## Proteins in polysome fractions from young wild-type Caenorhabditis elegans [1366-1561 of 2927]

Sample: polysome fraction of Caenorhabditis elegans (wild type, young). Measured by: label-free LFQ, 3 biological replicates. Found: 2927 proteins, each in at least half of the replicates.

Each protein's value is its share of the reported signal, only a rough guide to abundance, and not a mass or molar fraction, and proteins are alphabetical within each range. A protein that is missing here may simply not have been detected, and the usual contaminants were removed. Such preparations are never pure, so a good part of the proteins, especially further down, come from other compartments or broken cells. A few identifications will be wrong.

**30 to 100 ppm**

| symbol | accession | name |
| --- | --- | --- |
| aagr-4 | O17352 | Glycoside hydrolase family 31 N-terminal domain-containing protein |
| aat-1 | Q19834 | Large neutral amino acids transporter small subunit 1 |
| acs-2 | O18693 | Medium-chain acyl-CoA ligase ACSF2, mitochondrial |
| alg-2 | Q86B39 | Protein argonaute |
| algn-2 | Q19265 | Alpha-1,3/1,6-mannosyltransferase ALG2 |
| aly-1 | Q17561 | Chromatin target of PRMT1 protein C-terminal domain-containing protein |
| apa-2 | Q22601 | AP-2 complex subunit alpha |
| arx-3 | Q9U1R7 | Actin-related protein 2/3 complex subunit |
| B0035.15 | Q17439 | Uncharacterized protein B0035.15 |
| B0035.3 | Q17432 | Macro domain-containing protein |
| bud-31 | P34313 | Protein BUD31 homolog |
| C05D11.1 | P48053 | Uncharacterized protein C05D11.1 |
| C05D9.3 | Q9GYK2 | Uncharacterized integrin beta-like protein C05D9.3 |
| C12D12.1 | H2KYQ2 | IgGFc_binding domain-containing protein |
| C16C10.4 | Q09250 | Probable histone deacetylase complex subunit SAP18 |
| C31H5.6 | B3WFZ3 | BAAT/acyl-CoA thioester hydrolase protein |
| C32D5.8 | Q09489 | protein-disulfide reductase |
| C48B6.2 | O01513 | U3 small nucleolar ribonucleoprotein protein imp3 |
| C49H3.3 | Q9GYQ6 | UPF0642 protein YBL028C |
| ccar-1 | A0A0S4XR43 | SAP domain-containing ribonucleoprotein |
| cdc-37 | O02108 | Probable Hsp90 co-chaperone cdc37 |
| cdk-1 | P34556 | Cyclin-dependent kinase 1 |
| ceh-44 | Q8IA98 | Protein CASP |
| CELE_D2005.4 | Q93410 | TPR_REGION domain-containing protein |
| CELE_F07E5.5 | P91223 | CCHC-type domain-containing protein |
| CELE_F17E9.4 | O61522 | TransThyretin-Related family domain |
| CELE_F35C11.5 | Q20022 | Phospholipase A2 |
| CELE_F35G12.12 | Q20058 | 26S proteasome non-ATPase regulatory subunit 5 |
| CELE_F45D11.15 | G5EFS5 | B30.2/SPRY domain-containing protein |
| CELE_F49E2.2 | Q20621 | SH3 domain-containing protein |
| CELE_F53E10.1 | P91321 | MOSC domain-containing protein |
| CELE_R04D3.3 | Q21713 | Uncharacterized protein |
| CELE_R186.3 | Q22013 | ADP-ribosylation factor-related protein 1 |
| CELE_T05E7.1 | O01862 | BAAT_C domain-containing protein |
| CELE_T06E6.1 | O45757 | WD repeat-containing protein 74 |
| CELE_T08B6.4 | O44527 | Endo/exonuclease/phosphatase domain-containing protein |
| CELE_T09B4.8 | O02158 | Alanine--glyoxylate aminotransferase 2, mitochondrial |
| CELE_T10E9.4 | O01600 | Domain of unknown function DX domain-containing protein |
| CELE_T13F3.6 | O18089 | T20D4.11-like domain-containing protein |
| CELE_T14B4.3 | Q22482 | VWFA domain-containing protein |
| CELE_T19B10.2 | Q22562 | DUF19 domain-containing protein |
| CELE_T27E7.1 | O45855 | Secreted protein |
| CELE_Y39A1A.3 | G5EEN7 | Sjogren's syndrome/scleroderma autoantigen 1 (Autoantigen p27) |
| CELE_Y41D4A.4 | Q95Y24 | Transmembrane 9 superfamily member |
| CELE_Y43F8A.2 | Q9U2G6 | Lipoprotein |
| CELE_Y48G10A.1 | G5EF86 | S-formylglutathione hydrolase |
| CELE_Y49E10.4 | Q9XTU8 | protein disulfide-isomerase |
| CELE_Y54E2A.4 | Q9XWI1 | Activating signal cointegrator 1 complex subunit 3 |
| CELE_Y54G11A.17 | C0Z3L6 | L51_S25_CI-B8 domain-containing protein |
| CELE_Y76B12C.3 | Q9N4C6 | Selenoprotein F |
| CELE_Y82E9BR.18 | Q9BKR5 | Nuclear export mediator factor NEMF |
| CELE_ZK858.6 | Q7YTF9 | Transmembrane 9 superfamily member |
| cla-1 | W6RTA4 | Protein clarinet |
| clk-1 | P48376 | NADPH-dependent 3-demethoxyubiquinone 3-hydroxylase, mitochondrial |
| col-101 | U4PFF3 | Nematode cuticle collagen N-terminal domain-containing protein |
| col-42 | Q8I4C0 | Nematode cuticle collagen N-terminal domain-containing protein |
| cpn-1 | G5EFB5 | CPN-1 |
| csn-3 | Q9N425 | COP9 signalosome complex subunit 3 |
| csn-4 | Q9N359 | COP9 signalosome complex subunit 4 |
| ctl-1 | O61235 | Catalase-2 |
| cul-1 | Q17389 | Cullin-1 |
| cyn-4 | P52012 | Peptidyl-prolyl cis-trans isomerase 4 |
| dao-5 | Q9XVS4 | Nucleolar protein dao-5 |
| ddx-19 | Q22308 | RNA helicase |
| dhgd-1 | G5EE46 | D-2-hydroxyglutarate dehydrogenase, mitochondrial |
| dhs-3 | A5JYX5 | Protein dhs-3 |
| did-2 | Q9TXI3 | Charged multivesicular body protein 1b |
| dlat-2 | O45279 | 2-oxoacid dehydrogenase acyltransferase catalytic domain-containing protein |
| dnj-10 | Q8TA83 | DnaJ homolog dnj-10 |
| dnj-7 | P91189 | J domain-containing protein |
| dnj-9 | P91243 | J domain-containing protein |
| dpf-5 | Q9TYX1 | acylaminoacyl-peptidase |
| dpt-1 | Q9U3K7 | Dipeptidyl peptidase 3 |
| dpyd-1 | Q18164 | Dihydropyrimidine dehydrogenase [NADP(+)] |
| drp-1 | Q8WQC9 | Dynamin-1-like protein drp-1 |
| dyci-1 | A0A486WV95 | WD_REPEATS_REGION domain-containing protein |
| egl-30 | G5EGU1 | Guanine nucleotide-binding protein subunit alpha |
| eif-2A | Q19052 | Eukaryotic translation initiation factor 2A |
| eif-6 | O62106 | Eukaryotic translation initiation factor 6 |
| emc-3 | Q9U1X6 | ER membrane protein complex subunit 3 |
| etc-1 | O17736 | E3 ubiquitin-protein ligase etc-1 |
| F38B2.4 | Q20140 | Adenylate kinase isoenzyme 1 |
| F44E2.8 | P34438 | Uncharacterized protein F44E2.8 |
| F53E2.2 | Q07750 | Actin-depolymerizing factor 1, isoforms a/b |
| faah-1 | Q17449 | Fatty acid amide hydrolase 1 |
| far-6 | Q9XUB7 | Fatty-acid and retinol-binding protein 1 |
| fut-8 | G5EFE7 | Alpha-(1,6)-fucosyltransferase |
| gcp-2.1 | P91406 | Glutamate carboxypeptidase 2 homolog |
| gfm-1 | Q9XV52 | Elongation factor G, mitochondrial |
| gln-6 | O02225 | glutamine synthetase |
| glrx-5 | Q9XTU9 | Glutaredoxin-related protein 5, mitochondrial |
| gls-1 | Q8I4M5 | Germline survival defective-1 |
| gly-7 | O61397 | Probable N-acetylgalactosaminyltransferase 7 |
| golg-2 | Q19989 | Golgin subfamily A conserved domain-containing protein |
| gst-36 | Q09607 | Probable glutathione S-transferase gst-36 |
| hgrs-1 | Q17796 | Hepatocyte growth factor-regulated tyrosine kinase substrate |
| hprt-1 | Q9NF11 | Hypoxanthine phosphoribosyltransferase |
| hum-4 | C6KRJ0 | Myosin motor domain-containing protein |
| idh-2 | O17643 | Isocitrate dehydrogenase |
| idhb-1 | Q93353 | Probable isocitrate dehydrogenase [NAD] subunit beta, mitochondrial |
| igdb-2/igdb-1 | O18023 | Ig-like and fibronectin type-III domain-containing protein 2 |
| inos-1 | G5ED01 | Inositol-3-phosphate synthase |
| inx-12 | O01634 | Innexin-12 |
| inx-5 | Q23027 | Innexin-5 |
| K12H4.7 | P34528 | Putative serine protease K12H4.7 |
| lbp-3 | Q20222 | Fatty acid-binding protein homolog 3 |
| let-502 | P92199 | Rho-associated protein kinase let-502 |
| lig-1 | Q27474 | DNA ligase 1 |
| lron-8 | Q9N5D7 | LRRCT domain-containing protein |
| mac-1 | Q9NAG4 | Protein mac-1 |
| math-33 | G3MU81 | Ubiquitin carboxyl-terminal hydrolase |
| mca-1 | G5EFR6 | Plasma membrane calcium-transporting ATPase mca-1 |
| mig-22 | P45895 | Chondroitin sulfate synthase mig-22 |
| miga-1 | Q21096 | MItoGuArdin homolog |
| moa-1 | C3JXD8 | WSN domain-containing protein |
| mrp-7 | Q9U2G5 | Multidrug resistance protein mrp-7 |
| mrpl-11 | P34264 | Large ribosomal subunit protein uL11m |
| mrpl-17 | Q9N3F3 | Large ribosomal subunit protein bL17m |
| mrpl-2 | O45110 | Large ribosomal subunit protein uL2 C-terminal domain-containing protein |
| mrpl-39 | Q4W5T0 | Mitochondrial Ribosomal Protein, Large |
| mrpl-4 | O17005 | Large ribosomal subunit protein uL4m |
| mrpl-45 | Q95Y71 | Large ribosomal subunit protein mL45 |
| mrpl-51 | Q22438 | Large ribosomal subunit protein mL51 |
| msra-1 | O02089 | peptide-methionine (S)-S-oxide reductase |
| mtx-2 | P34599 | Metaxin-2 homolog |
| ncx-1 | Q1RPT9 | Calx-beta domain-containing protein |
| nduo-5 | P24896 | NADH-ubiquinone oxidoreductase chain 5 |
| nid-1 | C7FZU4 | Nidogen |
| nlp-36 | Q03561 | Neuropeptide-like peptide 36 |
| nol-14 | Q9N3Q9 | Nucleolar protein 14 |
| nol-6 | Q95XY4 | Nucleolar protein 6 |
| npp-20 | Q9N4A7 | Protein SEC13 homolog |
| npp-6 | P91350 | NUP160 middle TPR domain-containing protein |
| npp-8 | Q95Y15 | Nucleoporin_N domain-containing protein |
| oma-2 | Q23359 | CCCH-type zinc finger protein oma-2 |
| oxa-1 | O02207 | Membrane insertase YidC/Oxa/ALB C-terminal domain-containing protein |
| pbs-2 | O62102 | Proteasome subunit beta type |
| pbs-5 | Q9XUV0 | Proteasome subunit pbs-5 |
| pcp-1 | P34610 | Putative serine protease pcp-1 |
| pcp-3 | O02252 | Peptidase S28 |
| pges-2 | Q21925 | Prostaglandin E synthase 2 |
| pgp-2 | G5EDF9 | ABC-type xenobiotic transporter |
| pho-5 | Q10944 | Putative acid phosphatase 5 |
| pid-3 | O76616 | Protein pid-3 |
| pptr-1 | O18178 | Serine/threonine-protein phosphatase 2A regulatory subunit pptr-1 |
| pqn-70 | Q7JLH5 | Prion-like-(Q/N-rich)-domain-bearing protein |
| prp-17 | O44729 | Pre-mRNA-processing factor 17 |
| psme-3 | Q95PZ7 | Proteasome activator complex subunit 3 |
| pud-3 | G5EEV5 | 5C820 |
| rap-1 | Q18246 | Ras-related protein Rap-1 |
| rbd-1 | Q9XU67 | RRM domain-containing protein |
| retr-1 | P34431 | Retrotransposon-like protein 1 |
| rmd-1 | P34560 | Regulator of microtubule dynamics protein 1 |
| rme-8 | O62178 | J domain-containing protein |
| rpac-40 | Q9UAY9 | DNA-directed RNA polymerases I and III subunit RPAC1 |
| rpn-10 | O61742 | 26S proteasome non-ATPase regulatory subunit 4 |
| rpn-12 | Q23449 | 26S proteasome non-ATPase regulatory subunit 8 |
| sams-4 | P50306 | Probable S-adenosylmethionine synthase 4 |
| sec-11 | Q9N3D0 | Signal peptidase complex catalytic subunit SEC11 |
| sec-24.1 | Q19371 | Protein transport protein Sec24C |
| slmp-1 | U4PR75 | FHA domain-containing protein |
| smc-4 | Q20060 | Structural maintenance of chromosomes protein 4 |
| spd-5 | P91349 | Spindle-defective protein 5 |
| srlf-7 | Q18577 | SXP/RAL-2 family protein Ani s 5-like cation-binding domain-containing protein |
| stc-1 | Q20752 | Heat shock 70 kDa protein 13 |
| sucg-1 | P53589 | Succinate--CoA ligase [GDP-forming] subunit beta, mitochondrial |
| syf-1 | P91175 | Pre-mRNA-splicing factor SYF1 |
| syf-3 | O16376 | Pre-mRNA-splicing factor Syf1/CRNKL1-like C-terminal HAT-repeats domain-containing protein |
| T09A5.5 | P45965 | Uncharacterized protein T09A5.5 |
| T20B12.3 | P41843 | Uncharacterized protein T20B12.3 |
| T27F2.1 | Q22836 | Uncharacterized protein T27F2.1 |
| tag-131 | Q9XXA7 | Neuferricin homolog |
| tag-153 | H2L031 | NOT2/NOT3/NOT5 C-terminal domain-containing protein |
| tank-1 | Q9TXQ1 | Poly [ADP-ribose] polymerase tankyrase |
| teg-4 | O44985 | Splicing factor 3B subunit 3 |
| timm-23 | Q9XVQ2 | Mitochondrial import inner membrane translocase subunit TIM23 |
| tmed-3 | O44738 | GOLD domain-containing protein |
| tpst-1 | O77081 | Protein-tyrosine sulfotransferase A |
| tram-1 | Q9U3P5 | Translocating chain-associated membrane protein |
| trm-1 | Q23270 | tRNA (guanine(26)-N(2))-dimethyltransferase |
| ttr-6 | O17345 | Transthyretin-like family protein |
| uaf-2 | Q9U2U0 | Splicing factor U2AF 35 kDa subunit |
| ubc-18 | Q21633 | Ubiquitin-conjugating enzyme E2 ubc-18 |
| ubh-4 | Q09444 | Ubiquitin carboxyl-terminal hydrolase ubh-4 |
| ubql-1 | G5EFF7 | Ubiquilin |
| ufl-1 | Q17750 | E3 UFM1-protein ligase 1 homolog |
| ugt-12 | O01614 | glucuronosyltransferase |
| ugt-49 | Q17399 | UDP-glucuronosyltransferase |
| unc-18 | P34815 | Acetylcholine regulator unc-18 |
| vps-26 | O01258 | Vacuolar protein sorting-associated protein 26 |
| wrk-1 | H2KZN9 | Ig-like domain-containing protein |
| xpo-1 | Q23089 | Importin N-terminal domain-containing protein |
| Y71F9B.2 | Q9N4G7 | Phosphatidate cytidylyltransferase, mitochondrial |
| zig-12 | Q21465 | Ig-like domain-containing protein |
| ZK512.2 | P34640 | Probable ATP-dependent RNA helicase DDX55 homolog |
| ZK512.8 | P34646 | Uncharacterized protein ZK512.8 |